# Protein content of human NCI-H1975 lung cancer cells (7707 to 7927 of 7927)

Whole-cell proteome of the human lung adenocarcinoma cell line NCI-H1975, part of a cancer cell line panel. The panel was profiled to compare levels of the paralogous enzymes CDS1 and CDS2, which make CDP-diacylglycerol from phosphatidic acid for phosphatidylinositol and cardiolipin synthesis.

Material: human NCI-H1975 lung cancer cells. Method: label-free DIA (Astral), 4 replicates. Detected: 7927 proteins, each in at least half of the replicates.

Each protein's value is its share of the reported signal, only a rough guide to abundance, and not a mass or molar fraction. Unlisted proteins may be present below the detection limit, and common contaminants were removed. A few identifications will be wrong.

| gene | description | abundance (ppm) | seen in |
| --- | --- | --- | --- |
| TENM3 | Teneurin-3 | 0.48 | 4/4 |
| TOPORS | E3 ubiquitin-protein ligase Topors | 0.47 | 3/4 |
| DUSP22 | Dual specificity protein phosphatase 22 | 0.47 | 3/4 |
| SPATA13 | Spermatogenesis-associated protein 13 | 0.47 | 2/4 |
| LSM11 | U7 snRNA-associated Sm-like protein LSm11 | 0.47 | 2/4 |
| DIP2C | Disco-interacting protein 2 homolog C | 0.47 | 2/4 |
| TIMM10B | Mitochondrial import inner membrane translocase subunit Tim10 B | 0.46 | 3/4 |
| PER1 | Period circadian protein homolog 1 | 0.46 | 2/4 |
| ZNF561 | Zinc finger protein 561 | 0.45 | 4/4 |
| PHLDA3 | Pleckstrin homology-like domain family A member 3 | 0.45 | 2/4 |
| SPIN4 | Spindlin-4 | 0.45 | 3/4 |
| TRABD2A | Metalloprotease TIKI1 | 0.45 | 3/4 |
| ZNF184 | Zinc finger protein 184 | 0.44 | 4/4 |
| CYP2S1 | Cytochrome P450 2S1 | 0.44 | 2/4 |
| ADCK5 | Uncharacterized aarF domain-containing protein kinase 5 | 0.44 | 2/4 |
| CBLB | E3 ubiquitin-protein ligase CBL-B | 0.43 | 2/4 |
| NPRL2 | GATOR1 complex protein NPRL2 | 0.43 | 2/4 |
| PJA1 | E3 ubiquitin-protein ligase Praja-1 | 0.42 | 4/4 |
| ZNF770 | Zinc finger protein 770 | 0.42 | 3/4 |
| FGD6 | FYVE, RhoGEF and PH domain-containing protein 6 | 0.42 | 3/4 |
| WDR19 | WD repeat-containing protein 19 | 0.42 | 4/4 |
| IFI44 | Interferon-induced protein 44 | 0.42 | 4/4 |
| LARP6 | La-related protein 6 | 0.41 | 2/4 |
| FLVCR2 | Choline/ethanolamine transporter FLVCR2 | 0.41 | 2/4 |
| FAM222B | Protein FAM222B | 0.41 | 2/4 |
| USP53 | Ubiquitin carboxyl-terminal hydrolase 53 | 0.41 | 4/4 |
| ZNG1B/ZNG1A | Zinc-regulated GTPase metalloprotein activator 1B | 0.4 | 2/4 |
| PKN3 | Serine/threonine-protein kinase N3 | 0.4 | 2/4 |
| TPP1 | Tripeptidyl-peptidase 1 | 0.4 | 4/4 |
| BLZF1 | Golgin-45 | 0.4 | 2/4 |
| DMWD | Dystrophia myotonica WD repeat-containing protein | 0.39 | 3/4 |
| IFT70A | Intraflagellar transport protein 70A | 0.39 | 2/4 |
| S100PBP | S100P-binding protein | 0.39 | 3/4 |
| AP5B1 | AP-5 complex subunit beta-1 | 0.39 | 4/4 |
| ZNF646 | Zinc finger protein 646 | 0.38 | 3/4 |
| ZSWIM7 | Zinc finger SWIM domain-containing protein 7 | 0.38 | 3/4 |
| SYT7 | Synaptotagmin-7 | 0.38 | 3/4 |
| BST1 | ADP-ribosyl cyclase/cyclic ADP-ribose hydrolase 2 | 0.38 | 2/4 |
| ALG12 | Dol-P-Man:Man(7)GlcNAc(2)-PP-Dol alpha-1,6-mannosyltransferase | 0.38 | 3/4 |
| PDE7A | High affinity 3',5'-cyclic-AMP phosphodiesterase 7A | 0.38 | 3/4 |
| TMEM102 | Transmembrane protein 102 | 0.37 | 2/4 |
| FSD1L | FSD1-like protein | 0.37 | 3/4 |
| SGSM3 | Small G protein signaling modulator 3 | 0.37 | 2/4 |
| ARHGAP11A | Rho GTPase-activating protein 11A | 0.37 | 2/4 |
| MT1F | Metallothionein-1F | 0.37 | 2/4 |
| DENND1A | DENN domain-containing protein 1A | 0.36 | 3/4 |
| DNAJC14 | DnaJ homolog subfamily C member 14 | 0.36 | 4/4 |
| SKIL | Ski-like protein | 0.36 | 3/4 |
| VPS13B | Intermembrane lipid transfer protein VPS13B | 0.36 | 2/4 |
| PTK6 | Protein-tyrosine kinase 6 | 0.36 | 2/4 |
| NSUN3 | tRNA (cytosine(34)-C(5))-methyltransferase, mitochondrial | 0.36 | 2/4 |
| TNFRSF10D | Tumor necrosis factor receptor superfamily member 10D | 0.35 | 2/4 |
| FANCF | Fanconi anemia group F protein | 0.35 | 3/4 |
| BCLAF3 | BCLAF1 and THRAP3 family member 3 | 0.35 | 4/4 |
| CHFR | E3 ubiquitin-protein ligase CHFR | 0.35 | 4/4 |
| UQCC4 | Ubiquinol-cytochrome c reductase complex assembly factor 4 | 0.35 | 4/4 |
| DSTYK | Dual serine/threonine and tyrosine protein kinase | 0.35 | 2/4 |
| ASB3 | Ankyrin repeat and SOCS box protein 3 | 0.34 | 2/4 |
| PACS2 | Phosphofurin acidic cluster sorting protein 2 | 0.34 | 2/4 |
| PCNX1 | Pecanex-like protein 1 | 0.34 | 3/4 |
| VGLL4 | Transcription cofactor vestigial-like protein 4 | 0.34 | 3/4 |
| IFNGR1 | Interferon gamma receptor 1 | 0.34 | 3/4 |
| ANKRD10 | Ankyrin repeat domain-containing protein 10 | 0.34 | 2/4 |
| POTEI | POTE ankyrin domain family member I | 0.34 | 3/4 |
| KLHL8 | Kelch-like protein 8 | 0.34 | 2/4 |
| PRR14 | Proline-rich protein 14 | 0.33 | 4/4 |
| DESI2 | Deubiquitinase DESI2 | 0.32 | 2/4 |
| RPGR | X-linked retinitis pigmentosa GTPase regulator | 0.32 | 3/4 |
| IFT43 | Intraflagellar transport protein 43 homolog | 0.32 | 2/4 |
| RPAIN | RPA-interacting protein | 0.32 | 3/4 |
| OGG1 | N-glycosylase/DNA lyase | 0.32 | 2/4 |
| GTF2IRD1 | General transcription factor II-I repeat domain-containing protein 1 | 0.31 | 2/4 |
| TBC1D31 | TBC1 domain family member 31 | 0.31 | 2/4 |
| POM121C | Nuclear envelope pore membrane protein POM 121C | 0.31 | 3/4 |
| TFDP2 | Transcription factor Dp-2 | 0.31 | 2/4 |
| BMPR1A | Bone morphogenetic protein receptor type-1A | 0.31 | 4/4 |
| TAF1A | TATA box-binding protein-associated factor RNA polymerase I subunit A | 0.3 | 2/4 |
| ARHGAP24 | Rho GTPase-activating protein 24 | 0.3 | 4/4 |
| MEX3A | RNA-binding protein MEX3A | 0.3 | 3/4 |
| KCNQ5 | Potassium voltage-gated channel subfamily KQT member 5 | 0.29 | 3/4 |
| ADPRM | Manganese-dependent ADP-ribose/CDP-alcohol diphosphatase | 0.29 | 2/4 |
| PTPN21 | Tyrosine-protein phosphatase non-receptor type 21 | 0.29 | 2/4 |
| GMCL1 | Germ cell-less protein-like 1 | 0.29 | 2/4 |
| KPNA5 | Importin subunit alpha-6 | 0.29 | 3/4 |
| MAP9 | Microtubule-associated protein 9 | 0.29 | 3/4 |
| TRAPPC14 | Trafficking protein particle complex subunit 14 | 0.28 | 4/4 |
| KALRN | Kalirin | 0.28 | 3/4 |
| CDR2 | Cerebellar degeneration-related protein 2 | 0.28 | 4/4 |
| NEK8 | Serine/threonine-protein kinase Nek8 | 0.28 | 2/4 |
| FERRY3 | Ferry endosomal RAB5 effector complex subunit 3 | 0.28 | 3/4 |
| EEIG1 | Early estrogen-induced gene 1 protein | 0.28 | 2/4 |
| ITPKC | Inositol-trisphosphate 3-kinase C | 0.28 | 2/4 |
| PWWP2B | PWWP domain-containing protein 2B | 0.27 | 2/4 |
| MINDY4 | Probable ubiquitin carboxyl-terminal hydrolase MINDY-4 | 0.27 | 4/4 |
| MIEF2 | Mitochondrial dynamics protein MID49 | 0.27 | 3/4 |
| SLC2A3 | Solute carrier family 2, facilitated glucose transporter member 3 | 0.26 | 2/4 |
| AADAT | Kynurenine/alpha-aminoadipate aminotransferase, mitochondrial | 0.26 | 2/4 |
| PEX7 | Peroxisomal targeting signal 2 receptor | 0.26 | 2/4 |
| NAV2 | Neuron navigator 2 | 0.26 | 4/4 |
| AASDH | Beta-alanine-activating enzyme | 0.26 | 2/4 |
| BRPF3 | Bromodomain and PHD finger-containing protein 3 | 0.25 | 2/4 |
| BRK1 | Protein BRICK1 | 0.25 | 2/4 |
| TMEM183A/TMEM183BP | Transmembrane protein 183A | 0.25 | 3/4 |
| MAF1 | Repressor of RNA polymerase III transcription MAF1 homolog | 0.25 | 3/4 |
| FAM199X | Protein FAM199X | 0.25 | 3/4 |
| FANCE | Fanconi anemia group E protein | 0.25 | 3/4 |
| TAF11 | Transcription initiation factor TFIID subunit 11 | 0.23 | 2/4 |
| B9D2 | B9 domain-containing protein 2 | 0.23 | 3/4 |
| BNC2 | Zinc finger protein basonuclin-2 | 0.23 | 2/4 |
| FAM53C | Protein FAM53C | 0.23 | 2/4 |
| PCDHB13/PCDHB8 | Protocadherin beta-13 | 0.23 | 3/4 |
| SLX4 | Structure-specific endonuclease subunit SLX4 | 0.23 | 4/4 |
| MSANTD3 | Myb/SANT-like DNA-binding domain-containing protein 3 | 0.23 | 2/4 |
| CNNM2 | Metal transporter CNNM2 | 0.22 | 2/4 |
| CCNQ | Cyclin-Q | 0.22 | 3/4 |
| SHARPIN | Sharpin | 0.22 | 3/4 |
| PRR5L | Proline-rich protein 5-like | 0.22 | 2/4 |
| RNFT1 | E3 ubiquitin-protein ligase RNFT1 | 0.21 | 2/4 |
| FBXO38 | F-box only protein 38 | 0.21 | 3/4 |
| LYST | Lysosomal-trafficking regulator | 0.21 | 3/4 |
| ZDHHC12 | Palmitoyltransferase ZDHHC12 | 0.21 | 4/4 |
| FBXO46 | F-box only protein 46 | 0.2 | 4/4 |
| LIFR | Leukemia inhibitory factor receptor | 0.2 | 4/4 |
| KAT6B | Histone acetyltransferase KAT6B | 0.2 | 2/4 |
| R3HDM2 | R3H domain-containing protein 2 | 0.19 | 2/4 |
| NFKBIL1 | NF-kappa-B inhibitor-like protein 1 | 0.19 | 2/4 |
| MGRN1 | E3 ubiquitin-protein ligase MGRN1 | 0.19 | 4/4 |
| AKIRIN2 | Akirin-2 | 0.19 | 2/4 |
| SEMA3B | Semaphorin-3B | 0.19 | 3/4 |
| AGO3 | Protein argonaute-3 | 0.19 | 2/4 |
| NDC1 | Nucleoporin NDC1 | 0.19 | 4/4 |
| HSP90AA2P | Heat shock protein HSP 90-alpha A2 | 0.19 | 3/4 |
| KCTD2 | BTB/POZ domain-containing protein KCTD2 | 0.19 | 4/4 |
| FEM1A | Protein fem-1 homolog A | 0.19 | 2/4 |
| USP43 | Ubiquitin carboxyl-terminal hydrolase 43 | 0.19 | 3/4 |
| REST | RE1-silencing transcription factor | 0.19 | 2/4 |
| TMEM256 | Transmembrane protein 256 | 0.19 | 2/4 |
| SLC25A37 | Mitoferrin-1 | 0.18 | 2/4 |
| PGAP1 | GPI inositol-deacylase | 0.18 | 3/4 |
| RNF130 | E3 ubiquitin-protein ligase RNF130 | 0.18 | 2/4 |
| MDFIC | MyoD family inhibitor domain-containing protein | 0.18 | 4/4 |
| F2R | Proteinase-activated receptor 1 | 0.17 | 4/4 |
| ZNF845 | Zinc finger protein 845 | 0.17 | 3/4 |
| ZNF445 | Zinc finger protein 445 | 0.17 | 2/4 |
| C15orf40 | UPF0235 protein C15orf40 | 0.17 | 2/4 |
| FAM193B | Protein FAM193B | 0.17 | 3/4 |
| RHBDD1 | Rhomboid-related protein 4 | 0.16 | 3/4 |
| VCAN | Versican core protein | 0.16 | 4/4 |
| ZMAT5 | Zinc finger matrin-type protein 5 | 0.16 | 3/4 |
| MANEAL | Glycoprotein endo-alpha-1,2-mannosidase-like protein | 0.16 | 2/4 |
| BBS1 | BBSome complex member BBS1 | 0.16 | 3/4 |
| ZDHHC18 | Palmitoyltransferase ZDHHC18 | 0.16 | 2/4 |
| DBF4 | Protein DBF4 homolog A | 0.15 | 2/4 |
| FOXM1 | Forkhead box protein M1 | 0.15 | 2/4 |
| ENTPD7 | Ectonucleoside triphosphate diphosphohydrolase 7 | 0.15 | 3/4 |
| BDKRB2 | B2 bradykinin receptor | 0.15 | 3/4 |
| CPAP | Centrosomal P4.1-associated protein | 0.14 | 2/4 |
| MAP3K5 | Mitogen-activated protein kinase kinase kinase 5 | 0.14 | 3/4 |
| PTTG1 | Securin | 0.14 | 2/4 |
| USO1 | General vesicular transport factor p115 | 0.14 | 2/4 |
| AMN1 | Protein AMN1 homolog | 0.14 | 2/4 |
| MSL3 | MSL complex subunit 3 | 0.14 | 3/4 |
| NAIF1 | Nuclear apoptosis-inducing factor 1 | 0.14 | 2/4 |
| ZNF280D | Zinc finger protein 280D | 0.13 | 2/4 |
| ENOX2 | Ecto-NOX disulfide-thiol exchanger 2 | 0.13 | 4/4 |
| CEP104 | Centrosomal protein of 104 kDa | 0.13 | 2/4 |
| TNFRSF6B | Tumor necrosis factor receptor superfamily member 6B | 0.12 | 2/4 |
| CDPF1 | Cysteine-rich DPF motif domain-containing protein 1 | 0.12 | 2/4 |
| HES1 | Transcription factor HES-1 | 0.12 | 4/4 |
| UBXN2A | UBX domain-containing protein 2A | 0.12 | 2/4 |
| PEX10 | Peroxisome biogenesis factor 10 | 0.12 | 2/4 |
| PLEKHA8/PLEKHA8P1 | Pleckstrin homology domain-containing family A member 8 | 0.12 | 2/4 |
| RAPGEF2 | Rap guanine nucleotide exchange factor 2 | 0.11 | 4/4 |
| ZDHHC8 | Palmitoyltransferase ZDHHC8 | 0.11 | 2/4 |
| LGR4 | Leucine-rich repeat-containing G-protein coupled receptor 4 | 0.11 | 3/4 |
| TNS2 | Tensin-2 | 0.11 | 3/4 |
| MOSPD3 | Motile sperm domain-containing protein 3 | 0.11 | 2/4 |
| BCL9 | B-cell CLL/lymphoma 9 protein | 0.11 | 2/4 |
| BLOC1S1 | Biogenesis of lysosome-related organelles complex 1 subunit 1 | 0.1 | 2/4 |
| SH3RF1 | E3 ubiquitin-protein ligase SH3RF1 | 0.1 | 4/4 |
| ZNF556 | Zinc finger protein 556 | 0.1 | 4/4 |
| MARVELD2 | MARVEL domain-containing protein 2 | 0.1 | 3/4 |
| C2CD3 | C2 domain-containing protein 3 | 0.1 | 2/4 |
| KDM4D | Lysine-specific demethylase 4D | 0.099 | 3/4 |
| CDKN2B | Cyclin-dependent kinase 4 inhibitor B | 0.099 | 2/4 |
| TCAIM | T-cell activation inhibitor, mitochondrial | 0.094 | 3/4 |
| TMEM242 | Transmembrane protein 242 | 0.093 | 2/4 |
| FANCM | Fanconi anemia group M protein | 0.092 | 2/4 |
| ZNF239 | Zinc finger protein 239 | 0.09 | 3/4 |
| NDEL1 | Nuclear distribution protein nudE-like 1 | 0.089 | 4/4 |
| COX6A1 | Cytochrome c oxidase subunit 6A1, mitochondrial | 0.088 | 2/4 |
| BMAL1 | Basic helix-loop-helix ARNT-like protein 1 | 0.079 | 2/4 |
| GOLGA8F | Putative golgin subfamily A member 8F/8G | 0.078 | 2/4 |
| ZBTB24 | Zinc finger and BTB domain-containing protein 24 | 0.072 | 2/4 |
| MEF2A | Myocyte-specific enhancer factor 2A | 0.072 | 2/4 |
| TTC3 | E3 ubiquitin-protein ligase TTC3 | 0.067 | 2/4 |
| UVSSA | UV-stimulated scaffold protein A | 0.067 | 2/4 |
| ZDHHC2 | Palmitoyltransferase ZDHHC2 | 0.066 | 3/4 |
| HGSNAT | Heparan-alpha-glucosaminide N-acetyltransferase | 0.065 | 2/4 |
| ZC3H10 | Zinc finger CCCH domain-containing protein 10 | 0.061 | 2/4 |
| POC1B | POC1 centriolar protein homolog B | 0.06 | 2/4 |
| PITPNM3 | Membrane-associated phosphatidylinositol transfer protein 3 | 0.055 | 3/4 |
| MTBP | Mdm2-binding protein | 0.052 | 2/4 |
| AKAP5 | A-kinase anchor protein 5 | 0.049 | 2/4 |
| DCLK2 | Serine/threonine-protein kinase DCLK2 | 0.048 | 3/4 |
| DCLRE1A | DNA cross-link repair 1A protein | 0.041 | 2/4 |
| KLF4 | Krueppel-like factor 4 | 0.036 | 2/4 |
| PLEKHJ1 | Pleckstrin homology domain-containing family J member 1 | 0.034 | 2/4 |
| MRNIP | MRN complex-interacting protein | 0.032 | 2/4 |
| ZNF696 | Zinc finger protein 696 | 0.03 | 2/4 |
| ZBTB5 | Zinc finger and BTB domain-containing protein 5 | 0.028 | 3/4 |
| MORC4 | MORC family CW-type zinc finger protein 4 | 0.027 | 2/4 |
| MAML1 | Mastermind-like protein 1 | 0.024 | 2/4 |
| MYH15 | Myosin-15 | 0.024 | 2/4 |
| OSER1 | Oxidative stress-responsive serine-rich protein 1 | 0.023 | 2/4 |
| FZD1 | Frizzled-1 | 0.023 | 2/4 |
| DUS4L | tRNA-dihydrouridine(20a/20b) synthase [NAD(P)+]-like | 0.023 | 3/4 |
| ZSWIM3 | Zinc finger SWIM domain-containing protein 3 | 0.019 | 2/4 |
| RGPD1/RGPD2 | RANBP2-like and GRIP domain-containing protein 1 | 0.018 | 2/4 |
| MED31 | Mediator of RNA polymerase II transcription subunit 31 | 0.017 | 3/4 |
| LRIG1 | Leucine-rich repeats and immunoglobulin-like domains protein 1 | 0.0089 | 3/4 |